## CL 74:6

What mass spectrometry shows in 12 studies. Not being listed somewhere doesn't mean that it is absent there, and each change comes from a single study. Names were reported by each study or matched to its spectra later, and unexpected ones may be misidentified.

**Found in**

Huh7 cells (Homo sapiens): 1 study
GSC 8-11 cells (Homo sapiens): 1 study
BT-549 cells (Homo sapiens): 1 study
RCC4 cells (Homo sapiens): 1 study
HT-1080 cells (Homo sapiens): 1 study
kidney (Mus musculus): 1 study
heart (Mus musculus): 1 study
inguinal adipose tissue (Mus musculus): 1 study
perigonadal adipose tissue (Mus musculus): 1 study
cultured cells (Mycoplasma mycoides): 1 study
distal colon (Rattus norvegicus): 1 study
colon (Rattus norvegicus): 1 study
intestinal neoplasm (Rattus norvegicus): 1 study

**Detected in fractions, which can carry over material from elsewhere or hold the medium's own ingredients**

frontal cortex, extracellular vesicles (Homo sapiens): 1 study

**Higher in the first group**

high fat diet vs control diet, in CHCHD10 S55L heterozygous mice [heart of 75-day-old mice]: 1.6x (n=8)
high fat diet vs control diet, in wild-type mice [heart of 75-day-old mice]: 1.8x (n=8)

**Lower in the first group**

fish oil vs control [colon of rats]: 3.8x (n=3)